# PE P-20:0_22:6

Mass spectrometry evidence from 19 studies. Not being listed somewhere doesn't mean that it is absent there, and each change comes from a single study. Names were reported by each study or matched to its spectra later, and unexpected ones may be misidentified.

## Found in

liver (Mus musculus) [4 studies]
blood plasma (Mus musculus) [3 studies]
heart (Mus musculus) [2 studies]
brain (Mus musculus) [2 studies]
1771 cells (Canis lupus familiaris) [1 study]
17CM98 cells (Canis lupus familiaris) [1 study]
Abram cells (Canis lupus familiaris) [1 study]
Bliley cells (Canis lupus familiaris) [1 study]
C2 cells (Canis lupus familiaris) [1 study]
CML10C2 cells (Canis lupus familiaris) [1 study]
CML6M cells (Canis lupus familiaris) [1 study]
CMT12 cells (Canis lupus familiaris) [1 study]
CMT27 cells (Canis lupus familiaris) [1 study]
CTAC cells (Canis lupus familiaris) [1 study]
Cindy-HSA cells (Canis lupus familiaris) [1 study]
D17 cells (Canis lupus familiaris) [1 study]
DH82 cells (Canis lupus familiaris) [1 study]
Den-HSA cells (Canis lupus familiaris) [1 study]
Gracie cells (Canis lupus familiaris) [1 study]
HMPOS cells (Canis lupus familiaris) [1 study]
Jones cells (Canis lupus familiaris) [1 study]
Kinsey cells (Canis lupus familiaris) [1 study]
McKinley cells (Canis lupus familiaris) [1 study]
Nike cells (Canis lupus familiaris) [1 study]
OS24 cells (Canis lupus familiaris) [1 study]
OSA8 cells (Canis lupus familiaris) [1 study]
PARKS cells (Canis lupus familiaris) [1 study]
SB cells (Canis lupus familiaris) [1 study]
STSA-1 cells (Canis lupus familiaris) [1 study]
Tyler1 cells (Canis lupus familiaris) [1 study]
Tyler2 cells (Canis lupus familiaris) [1 study]
Yamane cells (Canis lupus familiaris) [1 study]
dried blood spots (Homo sapiens) [1 study]
blood serum (Homo sapiens) [1 study]
blood plasma (Homo sapiens) [1 study]
aortic valve (Homo sapiens) [1 study]
HT-1080 cells (Homo sapiens) [1 study]
adrenal gland (Mus musculus) [1 study]
brown adipose tissue (Mus musculus) [1 study]
eye (Mus musculus) [1 study]
kidney (Mus musculus) [1 study]
skeletal muscle (Mus musculus) [1 study]
small intestine (Mus musculus) [1 study]
ear skin (Mus musculus) [1 study]
blood serum (Mus musculus) [1 study]
inguinal adipose tissue (Mus musculus) [1 study]
perigonadal adipose tissue (Mus musculus) [1 study]
heart ventricle (Mus musculus) [1 study]
liver tumor (Mus musculus) [1 study]
bone marrow-derived macrophages (Mus musculus) [1 study]

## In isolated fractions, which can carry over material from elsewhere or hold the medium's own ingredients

heart, mitochondria (Mus musculus) [1 study]
kidney cortex, mitochondria (Rattus norvegicus) [1 study]

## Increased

ventricles of approximately 20-week-old male FVB/N mice; dnPI3K transgene (homozygous) vs non-transgenic, males: 1.6x (n=7)
ventricles of approximately 20-week-old male FVB/N mice; dnPI3K transgene (heterozygous) vs non-transgenic, males: 1.5x (n=10)

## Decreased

tricuspid aortic valve tissue from female patients with fibro-calcific aortic valve disease; fibrotic vs mildly diseased section: 2.3x (n=6)
blood plasma of 26-week-old female mice; alkylglycerol diet vs standard chow, in dilated cardiomyopathy: 2.2x (n=7)
blood plasma of 26-week-old female mice; alkylglycerol diet vs standard chow, in non-transgenic mice: 3.7x (n=11)
bone marrow-derived macrophages from mice; LPS plus IFNγ vs untreated: 1.7x (n=4)
dried blood spots from older men; diabetes vs non-diabetic controls: 1.8x (n=5)
ventricles of 26-week-old female mice; alkylglycerol diet vs standard chow, in dilated cardiomyopathy: 2x (n=7)
ventricles of 26-week-old female mice; alkylglycerol diet vs standard chow, in non-transgenic mice: 2.6x (n=11)
ventricles of 26-week-old male mice; alkylglycerol diet vs standard chow, in dilated cardiomyopathy: 2x (n=8)
ventricles of 26-week-old male mice; alkylglycerol diet vs standard chow, in non-transgenic mice: 2.2x (n=7)
liver of 8-10 week old male C57BL/6J mice; Fads2 knockout vs wild type: 1.5x (n=3)
ventricles of approximately 20-week-old female FVB/N mice; caPI3K transgene (homozygous) vs non-transgenic, females: 1.5x (n=12)